Ribose 1,5-bisphosphate

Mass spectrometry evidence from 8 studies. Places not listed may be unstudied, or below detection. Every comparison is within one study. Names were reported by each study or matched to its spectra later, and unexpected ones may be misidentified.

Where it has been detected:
- HEK293 cells (Homo sapiens)	1 study
- quadriceps muscle (Mus musculus)	1 study
- blood plasma (Mus musculus)	1 study
- podocytes (Mus musculus)	1 study
- small intestine (Mus musculus)	1 study
- liver (Mus musculus)	1 study
- right atrium (Rattus norvegicus)	1 study

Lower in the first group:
- blood plasma of BALB/c mice; 5-FU vs untreated, in tumor-bearing mice: 1.5-fold (n=6)
- Toxoplasma gondii tachyzoites grown in human fibroblasts and purified from host cells; ACL knockout vs ACL intact, both with ACS stabilised (Shld-1): 4.2-fold (n=3)
- differentiated mouse podocyte cell line cells; Tug1 knockdown vs pLKO control: 1.8-fold (n=3)